## protein deglycase (PARK7), Macaca fascicularis

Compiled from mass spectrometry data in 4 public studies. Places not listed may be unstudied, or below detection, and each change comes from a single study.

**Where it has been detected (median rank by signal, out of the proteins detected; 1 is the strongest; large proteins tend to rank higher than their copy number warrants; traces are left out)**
- spinal cord | rank 140 of 5200 (1 study)
- cerebral cortex | rank 220 of 5300 (1 study)
- liver | rank 240 of 4300 (1 study)
- cerebrospinal fluid | rank 370 of 640 (1 study)

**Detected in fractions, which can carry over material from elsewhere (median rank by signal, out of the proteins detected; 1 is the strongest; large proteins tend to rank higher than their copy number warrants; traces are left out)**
- cerebral cortex, synaptosomes | rank 130 of 7900 (1 study)